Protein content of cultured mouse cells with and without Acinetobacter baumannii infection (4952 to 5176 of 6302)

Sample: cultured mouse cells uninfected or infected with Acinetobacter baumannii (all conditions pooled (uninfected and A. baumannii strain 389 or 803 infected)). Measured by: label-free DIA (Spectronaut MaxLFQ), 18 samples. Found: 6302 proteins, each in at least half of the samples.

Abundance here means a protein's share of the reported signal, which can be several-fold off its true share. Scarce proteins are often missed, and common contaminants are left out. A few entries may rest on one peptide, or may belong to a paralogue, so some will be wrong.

rank	symbol	name	share (ppm)
4952	Rpusd4	Pseudouridylate synthase RPUSD4, mitochondrial	8.7
4953	Mrpl33	Large ribosomal subunit protein bL33m	8.7
4954	Atrn	Attractin	8.7
4955	Phactr4	Phosphatase and actin regulator 4	8.7
4956	Atf3	Cyclic AMP-dependent transcription factor ATF-3	8.7
4957	Map4k5	Mitogen-activated protein kinase kinase kinase kinase 5	8.7
4958	Lrrk2	Leucine-rich repeat serine/threonine-protein kinase 2	8.7
4959	Mettl21A	Protein N-lysine methyltransferase METTL21A	8.7
4960	Ptp4a1	Protein tyrosine phosphatase type IVA 1	8.7
4961	Bloc1s3	Biogenesis of lysosome-related organelles complex 1 subunit 3	8.7
4962	Clec4d	C-type lectin domain family 4 member D	8.7
4963	Fbxo6	F-box only protein 6	8.6
4964	Slc39a7	Zinc transporter SLC39A7	8.6
4965	Atad5	ATPase family AAA domain-containing protein 5	8.6
4966	Ercc4	DNA repair endonuclease XPF	8.6
4967	Hus1	Checkpoint protein HUS1	8.6
4968	Tfcp2	Alpha-globin transcription factor CP2	8.6
4969	Sec61g	Protein transport protein Sec61 subunit gamma	8.6
4970	Pole2	DNA polymerase epsilon subunit 2	8.6
4971	Dusp22	Dual specificity protein phosphatase 22	8.6
4972	Sgf29	SAGA-associated factor 29	8.6
4973	Mto1	5-taurinomethyluridine-[tRNA] synthase subunit MTO1, mitochondrial	8.6
4974	Mmp13	Collagenase 3	8.6
4975	Anapc5	Anaphase-promoting complex subunit 5	8.6
4976	Nrros	Transforming growth factor beta activator LRRC33	8.6
4977	Tut7	Terminal uridylyltransferase 7	8.6
4978	Kmt2d	Histone-lysine N-methyltransferase 2D	8.5
4979	Septin5	Septin-5	8.5
4980	Tatdn3	Putative deoxyribonuclease TATDN3	8.5
4981	Pdia5	Protein disulfide-isomerase A5	8.5
4982	Sppl2a	Signal peptide peptidase-like 2A	8.5
4983	Hgsnat	Heparan-alpha-glucosaminide N-acetyltransferase	8.5
4984	Filip1l	Filamin A-interacting protein 1-like	8.5
4985	Ecm1	Extracellular matrix protein 1	8.5
4986	Gpatch4	G patch domain-containing protein 4	8.5
4987	Fbxl15	F-box/LRR-repeat protein 15	8.5
4988	H2-M3	Histocompatibility 2, M region locus 3	8.5
4989	Casp2	Caspase-2	8.5
4990	Hycc1	Hyccin	8.5
4991	Serpine1	Plasminogen activator inhibitor 1	8.5
4992	Rtf1	RNA polymerase-associated protein RTF1 homolog	8.5
4993	Dock6	Dedicator of cytokinesis protein 6	8.4
4994	Bad	Bcl2-associated agonist of cell death	8.4
4995	Tlk2	Tousled-like kinase 2 (Arabidopsis)	8.4
4996	Slc9a6	Sodium/hydrogen exchanger 6	8.4
4997	St14	Suppressor of tumorigenicity 14 protein homolog	8.4
4998	Syn1	Synapsin-1	8.4
4999	Stat5b	Signal transducer and activator of transcription 5B	8.4
5000	Abcd4	Lysosomal cobalamin transporter ABCD4	8.4
5001	Dap	Death-associated protein 1	8.4
5002	Cyld	Ubiquitin carboxyl-terminal hydrolase CYLD	8.4
5003	Kifc3	Kinesin-like protein	8.3
5004	Glce	D-glucuronyl C5-epimerase	8.3
5005	Nkap	NF-kappa-B-activating protein	8.3
5006	Spg11	Spatacsin	8.3
5007	Mast3	Microtubule-associated serine/threonine-protein kinase 3	8.3
5008	Rcn1	Reticulocalbin-1	8.3
5009	Kct2	Keratinocyte-associated transmembrane protein 2	8.3
5010	Procr	Endothelial protein C receptor	8.3
5011	Fntb	Protein farnesyltransferase subunit beta	8.3
5012	Mier1	Mesoderm induction early response protein 1	8.3
5013	Pitpnm1	Membrane-associated phosphatidylinositol transfer protein 1	8.3
5014	Mblac1	Metallo-beta-lactamase domain-containing protein 1	8.3
5015	Cirbp	Cold-inducible RNA-binding protein	8.3
5016	Gtpbp8	GTP-binding protein 8	8.3
5017	Uaca	Uveal autoantigen with coiled-coil domains and ankyrin repeats	8.3
5018	Lztfl1	Leucine zipper transcription factor-like protein 1	8.3
5019	Slc20a1	Sodium-dependent phosphate transporter 1	8.3
5020	Ophn1	Oligophrenin-1	8.3
5021	Cnot4	CCR4-NOT transcription complex subunit 4	8.3
5022	Smad4	Mothers against decapentaplegic homolog 4	8.3
5023	Mon1b	Vacuolar fusion protein MON1 homolog B	8.3
5024	Fam234a	Protein FAM234A	8.2
5025	Med17	Mediator of RNA polymerase II transcription subunit 17	8.2
5026	Rapgef5	Rap guanine nucleotide exchange factor 5	8.2
5027	Lmo4	LIM domain transcription factor LMO4	8.2
5028	Afg2b	ATPase family gene 2 protein homolog B	8.2
5029	Mef2a	Myocyte-specific enhancer factor 2A	8.2
5030	Pex6	Peroxisomal ATPase PEX6	8.2
5031	Lrif1	Ligand-dependent nuclear receptor-interacting factor 1	8.2
5032	Ints6	Integrator complex subunit 6	8.2
5033	Zfand1	AN1-type zinc finger protein 1	8.2
5034	Mtmr1	Phosphatidylinositol-3-phosphate phosphatase MTMR1	8.2
5035	Elp5	Elongator complex protein 5	8.1
5036	Hira	Protein HIRA	8.1
5037	Csnk1g3	Casein kinase I isoform gamma-3	8.1
5038	Irf8	Interferon regulatory factor 8	8.1
5039	Gdpgp1	GDP-D-glucose phosphorylase 1	8.1
5040	Prkrip1	PRKR-interacting protein 1	8.1
5041	Stard4	StAR-related lipid transfer protein 4	8.1
5042	Pik3cd	phosphatidylinositol-4,5-bisphosphate 3-kinase	8.1
5043	Arhgap5	Rho GTPase-activating protein 5	8.1
5044	Atn1	Atrophin-1	8.1
5045	Uck2	Uridine-cytidine kinase 2	8.1
5046	Specc1l	Cytospin-A	8.1
5047	Dusp12	Dual specificity protein phosphatase 12	8.1
5048	Gpsm1	G-protein-signaling modulator 1	8.1
5049	Cyp4f16	Cytochrome P450 CYP4F16	8.1
5050	Arel1	Apoptosis-resistant E3 ubiquitin protein ligase 1	8.1
5051	Gphn	Gephyrin	8.1
5052	Epg5	Ectopic P granules protein 5 homolog	8.1
5053	Tcf20	Transcription factor 20	8.1
5054	Bltp3b	Bridge-like lipid transfer protein family member 3B	8.1
5055	Ormdl2	ORM1-like protein 2	8.1
5056	Pxk	PX domain-containing protein kinase-like protein	8
5057	Srpk2	SRSF protein kinase 2	8
5058	Qtrt2	Queuine tRNA-ribosyltransferase accessory subunit 2	8
5059	Adck5	Uncharacterized aarF domain-containing protein kinase 5	8
5060	Wipi2	WD repeat domain phosphoinositide-interacting protein 2	8
5061	Fnip1	Folliculin-interacting protein 1	8
5062	Ibtk	Inhibitor of Bruton tyrosine kinase	8
5063	Klhl9	Kelch-like protein 9	8
5064	Rpusd2	Pseudouridylate synthase RPUSD2	8
5065	Gbp2	Guanylate-binding protein 2	8
5066	Cpq	Carboxypeptidase Q	8
5067	Coq3	Ubiquinone biosynthesis O-methyltransferase, mitochondrial	8
5068	Macrod1	ADP-ribose glycohydrolase MACROD1	8
5069	Yipf5	Protein YIPF5	7.9
5070	Rdh13	Retinol dehydrogenase 13	7.9
5071	Acvrl1	Activin receptor type-1-like	7.9
5072	Rnf121	E3 ubiquitin ligase Rnf121	7.9
5073	Rdh10	Retinol dehydrogenase 10	7.9
5074	Sdhaf2	Succinate dehydrogenase assembly factor 2, mitochondrial	7.9
5075	Ubp1	Upstream-binding protein 1	7.9
5076	Ap4e1	AP-4 complex subunit epsilon-1	7.9
5077	Cep43	Centrosomal protein 43	7.9
5078	Samtor	S-adenosylmethionine sensor upstream of mTORC1	7.9
5079	Clcn5	H(+)/Cl(-) exchange transporter 5	7.9
5080	Reep4	Receptor expression-enhancing protein 4	7.9
5081	Prr14	Proline-rich protein 14	7.9
5082	Mthfsl	5-formyltetrahydrofolate cyclo-ligase	7.9
5083	Brd7	Bromodomain-containing protein 7	7.9
5084	Abhd13	Protein ABHD13	7.9
5085	Slc29a1	Equilibrative nucleoside transporter 1	7.9
5086	Lsm11	U7 snRNA-associated Sm-like protein LSm11	7.9
5087	Sap30	Histone deacetylase complex subunit SAP30	7.9
5088	Sh2b1	SH2B adapter protein 1	7.9
5089	Mapk7	Mitogen-activated protein kinase 7	7.8
5090	Heatr5a	HEAT repeat-containing protein 5A	7.8
5091	Septin10	Septin-10	7.8
5092	Utrn	Utrophin	7.8
5093	Clcn7	H(+)/Cl(-) exchange transporter 7	7.8
5094	Rsbn1l	Round spermatid basic protein 1-like	7.8
5095	Stard3	StAR-related lipid transfer protein 3	7.8
5096	Rlim	E3 ubiquitin-protein ligase RLIM	7.8
5097	Mettl9	Protein-L-histidine N-pros-methyltransferase	7.8
5098	Fcf1	rRNA-processing protein FCF1 homolog	7.8
5099	Ccl4	C-C motif chemokine 4	7.8
5100	Ndc80	Kinetochore protein NDC80 homolog	7.8
5101	Fibp	Acidic fibroblast growth factor intracellular-binding protein	7.8
5102	Rad51	DNA repair protein RAD51 homolog 1	7.8
5103	Pcnt	Pericentrin	7.8
5104	B4gat1	Beta-1,4-glucuronyltransferase 1	7.8
5105	Rad54l2	Helicase ARIP4	7.8
5106	Med12	Mediator of RNA polymerase II transcription subunit 12	7.8
5107	Mecp2	Methyl-CpG-binding protein 2	7.8
5108	Prkch	Protein kinase C eta type	7.8
5109	Cdc42ep3	Cdc42 effector protein 3	7.8
5110	Cdk14	Cyclin-dependent kinase 14	7.7
5111	Ncapd3	Condensin-2 complex subunit D3	7.7
5112	Zcchc9	Zinc finger CCHC domain-containing protein 9	7.7
5113	Angel2	Protein angel homolog 2	7.7
5114	Mad2l1bp	MAD2L1-binding protein	7.7
5115	Exoc6	Exocyst complex component	7.7
5116	Orc5	Origin recognition complex subunit 5	7.7
5117	Glrx2	Glutaredoxin-2, mitochondrial	7.7
5118	Fam118a	Protein FAM118A	7.7
5119	Wbp4	WW domain-binding protein 4	7.7
5120	Taf15	TATA-box binding protein associated factor 15	7.7
5121	Slc11a2	Natural resistance-associated macrophage protein 2	7.7
5122	Ap4m1	AP-4 complex subunit mu-1	7.7
5123	Setd6	N-lysine methyltransferase SETD6	7.7
5124	Taok1	Serine/threonine-protein kinase TAO1	7.7
5125	Man2a2	Alpha-mannosidase 2x	7.7
5126	Lrp10	Low-density lipoprotein receptor-related protein 10	7.7
5127	Mgme1	Mitochondrial genome maintenance exonuclease 1	7.7
5128	Haus3	HAUS augmin-like complex subunit 3	7.7
5129	Irf9	Interferon regulatory factor 9	7.6
5130	Eipr1	EARP and GARP complex-interacting protein 1	7.6
5131	Ccdc90b	Coiled-coil domain-containing protein 90B, mitochondrial	7.6
5132	Lyst	Lysosomal-trafficking regulator	7.6
5133	Arl11	ADP-ribosylation factor-like protein 11	7.6
5134	Ppm1h	Protein phosphatase 1H	7.6
5135	Katnb1	Katanin p80 WD40 repeat-containing subunit B1	7.6
5136	Spen	Msx2-interacting protein	7.6
5137	Ubl7	Ubiquitin-like protein 7	7.6
5138	Gxylt1	Glucoside xylosyltransferase 1	7.6
5139	Dxo	Decapping and exoribonuclease protein	7.6
5140	Erich1	Glutamate rich 1	7.6
5141	Tbc1d2b	TBC1 domain family member 2B	7.6
5142	Adcy7	Adenylate cyclase type 7	7.6
5143	Q8BGC1	UPF0489 protein C5orf22 homolog	7.6
5144	Mrpl57	Large ribosomal subunit protein mL63	7.6
5145	Rapgef6	Rap guanine nucleotide exchange factor (GEF) 6	7.6
5146	Dennd1b	DENN domain-containing protein 1B	7.6
5147	Lipt2	Octanoyl-[acyl-carrier-protein]:protein N-octanoyltransferase LIPT2, mitochondrial	7.6
5148	Plekhm1	Pleckstrin homology domain-containing family M member 1	7.6
5149	Tmem120a	Transmembrane protein 120A	7.6
5150	Kifc5b	Kinesin-like protein	7.5
5151	Phka2	Phosphorylase b kinase regulatory subunit alpha, liver isoform	7.5
5152	Kdm5a	Lysine-specific demethylase 5A	7.5
5153	Dcaf5	DDB1- and CUL4-associated factor 5	7.5
5154	Itpripl1	Inositol 1,4,5-trisphosphate receptor-interacting protein-like 1	7.5
5155	Phaf1	Phagosome assembly factor 1	7.5
5156	Ecd	Protein ecdysoneless homolog	7.5
5157	Castor2	Cytosolic arginine sensor for mTORC1 subunit 2	7.5
5158	Chid1	Chitinase domain-containing protein 1	7.5
5159	Nfkbie	NF-kappa-B inhibitor epsilon	7.5
5160	Nde1	Nuclear distribution protein nudE homolog 1	7.5
5161	Furin	Furin	7.4
5162	Med20	Mediator of RNA polymerase II transcription subunit 20	7.4
5163	Vsir	V-type immunoglobulin domain-containing suppressor of T-cell activation	7.4
5164	Secisbp2l	Selenocysteine insertion sequence-binding protein 2-like	7.4
5165	Bltp2	Bridge-like lipid transfer protein family member 2	7.4
5166	Steep1	STING ER exit protein	7.4
5167	Ptcd2	Pentatricopeptide repeat-containing protein 2, mitochondrial	7.4
5168	Hectd4	HECT domain E3 ubiquitin protein ligase 4	7.4
5169	Tpst1	Protein-tyrosine sulfotransferase 1	7.4
5170	Brms1	Breast cancer metastasis-suppressor 1 homolog	7.4
5171	Dis3l	DIS3-like exonuclease 1	7.4
5172	Pdzd8	PDZ domain-containing protein 8	7.4
5173	Lage3	EKC/KEOPS complex subunit Lage3	7.4
5174	Arhgef11	Rho guanine nucleotide exchange factor (GEF) 11	7.4
5175	Q8VE95	UPF0598 protein C8orf82 homolog	7.4
5176	Usp36	Ubiquitin carboxyl-terminal hydrolase 36	7.4